Title: Homo sapiens Palmitoyltransferase ZDHHC18 (ZDHHC18)

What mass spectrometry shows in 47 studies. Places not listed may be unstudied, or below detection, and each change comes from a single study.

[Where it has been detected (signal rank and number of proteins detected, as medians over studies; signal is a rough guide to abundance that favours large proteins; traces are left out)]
• germinal vesicle oocytes — no. 1200 of 6000 (1 study)
• 2-cell embryo — no. 1600 of 6100 (1 study)
• blastocyst — no. 1700 of 5800 (1 study)
• blood neutrophils — no. 2900 of 4200 (4 studies, 1500 to 3300)
• D283 Med cells — no. 4500 of 9600 (1 study)
• iPSC-derived cardiomyocytes — no. 5000 of 11000 (1 study)
• HEK293 Flp-In cells — no. 4700 of 8400 (1 study)
• CD4+ T cells — no. 4500 of 7700 (1 study)
• IMR-90 cells — no. 4900 of 8500 (1 study)
• HCT116 cells — no. 4900 of 7900 (2 studies, 4700 to 5000)
• Huh7 cells — no. 5800 of 11000 (1 study)
• U2OS cells — no. 5400 of 8700 (1 study)
• HAP1 cells — no. 4900 of 7100 (1 study)
• NCI-H660 cells — no. 5700 of 9500 (1 study)
• cultured cancer cells — no. 5400 of 8300 (1 study)
• 1321N1 cells — no. 6500 of 11000 (1 study)
• PC-3 cells — no. 6100 of 9000 (1 study)
• MDA-MB-468 cells — no. 7100 of 11000 (1 study)
• HEK293 cells — no. 7400 of 11000 (1 study)

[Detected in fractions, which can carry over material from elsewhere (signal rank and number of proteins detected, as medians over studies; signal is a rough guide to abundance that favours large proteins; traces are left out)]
• HEK293T cells, extracellular vesicles — no. 720 of 2500 (1 study)
• A549 cells, late endosomes (Homo sapiens with Influenza A virus) — no. 2000 of 7200 (1 study)
• A549 cells, early endosomes (Homo sapiens with Influenza A virus) — no. 2100 of 7400 (1 study)

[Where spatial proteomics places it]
• plasma membrane (UniProt gives Golgi) — U2OS cells, NCI-H322 cells, U251 cells, HEK293 cells, iNeurons

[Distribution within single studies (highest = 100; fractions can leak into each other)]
• soft tissue cancer cell lines 100, endometrium cancer cell lines 87, urinary tract cancer cells 81, bone cancer cell lines 76, down to haematopoietic and lymphoid cancer cell lines 35
• BT-549 cells 100, HCC1954 cells 87, HCC1569 cells 82, MCF7 cells 74, down to SK-BR-3 cells 52

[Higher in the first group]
• doxycycline-induced EWSR1-FLI1 knockdown vs untreated, in human A673 Ewing sarcoma cells with doxycycline-inducible EWSR1-FLI1 shRNA: 1.7× (n=3)
• alpha variant SARS-CoV-2 (7 days) vs not infected, in human Calu-3 lung adenocarcinoma cells: 1.3× (n=3)
• BRG1 knockout after 8 months vs early time point, in human HCT116 colorectal cancer cells: 1.6× (n=2)
• Ngn2-induced neurons (18 days) vs hiPSCs, in human hiPSC-derived Ngn2-induced neurons vs human hiPSCs: 17× (n=2)
• day 1 vs day 0 of neuronal differentiation, in H9 human embryonic stem cells differentiating into induced neurons by NGN2 induction: 1.3× (n=2)
• day 2 vs day 0 of neuronal differentiation, in H9 human embryonic stem cells differentiating into induced neurons by NGN2 induction: 1.8× (n=2)
• day 4 vs day 0 of neuronal differentiation, in H9 human embryonic stem cells differentiating into induced neurons by NGN2 induction: 1.6× (n=2)
• day 6 vs day 0 of neuronal differentiation, in H9 human embryonic stem cells differentiating into induced neurons by NGN2 induction: 1.7× (n=2); this study has 3 more such comparisons
• day 14 of neuronal induction vs undifferentiated iPSCs, in human iPSC-derived cells carrying doxycycline-inducible NGN2, cultured feeder-free: 1.6× (n=3)
• day 17 of differentiation vs day 0, in human induced pluripotent stem cells differentiated into keratinocytes in culture: 1.8× (n=5)
• day 7 of differentiation vs day 0 iPSCs, in human Ff-I01 iPSCs differentiated into hepatocyte-like cells in 2D culture: 2.2× (n=3)
• day 9 of differentiation vs day 0 iPSCs, in human Ff-I01 iPSCs differentiated into hepatocyte-like cells in 2D culture: 1.7× (n=3)
• day 11 of differentiation vs day 0 iPSCs, in human Ff-I01 iPSCs differentiated into hepatocyte-like cells in 2D culture: 1.5× (n=3)
• day 13 of differentiation vs day 0 iPSCs, in human Ff-I01 iPSCs differentiated into hepatocyte-like cells in 2D culture: 2.1× (n=3)
• day 17 of differentiation vs day 0 iPSCs, in human Ff-I01 iPSCs differentiated into hepatocyte-like cells in 2D culture: 3.3× (n=2)
• MYLIP knockdown vs non-targeting control, in lysosomes isolated by Lyso-IP from human K562 CRISPRi cells (total lysosomal extract): 1.3× (n=3)
• ATP6V1E1 knockdown vs non-targeting control, in lysosomes isolated by Lyso-IP from human K562 CRISPRi cells (total lysosomal extract): 1.4× (n=3)
• tamoxifen-resistant (TAMR) vs parental, both serum-starved and unstimulated, in human MCF7 breast cancer cells: 1.7× (n=3)
• 10 µM TBBPS vs DMSO (4 days), in in vitro differentiated human SGBS adipocytes: 2× (n=4)

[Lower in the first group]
• induced hepatocytes vs iPSCs, both control, in induced hepatocytes differentiated from human iPSCs in culture vs human induced pluripotent stem cells: 1.8× (n=5)
• passage 0 vs day 17 of differentiation, in human induced pluripotent stem cells differentiated into keratinocytes in culture: 2× (n=5)
• 5 uM brequinar (7 days) vs DMSO, in human PaTu-8902 pancreatic cancer cells: 1.3× (n=3)
• SW620 vs SW480 cells, in human SW620 colorectal adenocarcinoma cells vs human SW480 colorectal adenocarcinoma cells: 1.5× (n=3)
• temozolomide for 13 days vs untreated, in human U251 glioblastoma cells under continuous temozolomide treatment: 2.3× (n=5)

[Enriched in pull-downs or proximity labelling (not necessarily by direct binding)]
• Kir2.1 wild-type BioID vs transmembrane control BioID, in BirA*-FLAG bait BioID streptavidin pull-downs from human Flp-In T-REx 293 cells: quantified only in Kir2.1 WT (n=3)
• galectin-9 IP vs isotype IgG IP, in anti-galectin-9 immunoprecipitates from human monocyte-derived dendritic cells vs anti-IgG isotype control immunoprecipitates from human monocyte-derived dendritic cells: quantified only in Gal9 IP (n=3)

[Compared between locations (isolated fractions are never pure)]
• membrane/organelle fraction vs cytosol, resting cells, in Homo sapiens CD4+ T cells: 3.5× higher (n=3)

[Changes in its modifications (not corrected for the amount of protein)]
• S10 phosphorylation (Q9NUE0): cisplatin for 24 h vs untreated, V5-CT45 cells, in human OVCAR5 ovarian cancer cells: 2× higher (n=4)
• S19 phosphorylation (Q9NUE0): 10% serum (10 min) vs untreated, in human cardiac myocytes (HCM) in culture: 1.6× lower (n=4)
• S19 phosphorylation (Q9NUE0): 10% serum (10 min) vs untreated, in human HaCaT cells: 1.7× lower (n=4)
• S19 phosphorylation (Q9NUE0): LB-100 (4 µM, 12 h) vs untreated, in human SW-480 colorectal adenocarcinoma cells: 1.9× lower (n=4)
• S61 phosphorylation (Q9NUE0): vvDD-IL2 vaccinia virus infection vs mock, in human PANC-1 pancreatic carcinoma cells: 1.4× lower (n=4)
• S61 phosphorylation (Q9NUE0): DYRK1A(WT)-SFB overexpression vs parental, in human RPE-1 retinal pigment epithelial cells: 1.5× higher (n=4)
• S61 phosphorylation (Q9NUE0): kinase-dead DYRK1A(K188R)-SFB vs wild-type DYRK1A-SFB overexpression, in human RPE-1 retinal pigment epithelial cells: 1.6× lower (n=4)